**mrpl-40 Mitochondrial Ribosomal Protein, Large in Caenorhabditis elegans**

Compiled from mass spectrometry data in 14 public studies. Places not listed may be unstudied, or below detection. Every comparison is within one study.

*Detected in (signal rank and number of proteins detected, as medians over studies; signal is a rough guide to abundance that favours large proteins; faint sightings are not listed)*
- young adult	no. 950 of 5400 (1 study)
- whole organism	no. 1800 of 4800 (4 studies, 1300 to 2400)
- whole body	no. 1900 of 5100 (4 studies, 1600 to 2100)
- intestine	no. 1400 of 2100 (1 study)
- whole animal	no. 2300 of 5000 (3 studies, 1900 to 2800)
- gonad	no. 1700 of 2500 (1 study)
- larva	no. 2000 of 3300 (1 study)

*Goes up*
- whole daf-2(e1370) mutant Caenorhabditis elegans larvae; L3 larvae (exiting dauer) vs dauer larvae: 4.7x (n=3)
- whole adult C. elegans worms; daf-2(e1370) vs wild type, both at day 15 of adulthood: 1.8x (n=4)

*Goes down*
- whole adult C. elegans worms; day 15 vs day 1 of adulthood, wild type: 1.8x (n=4)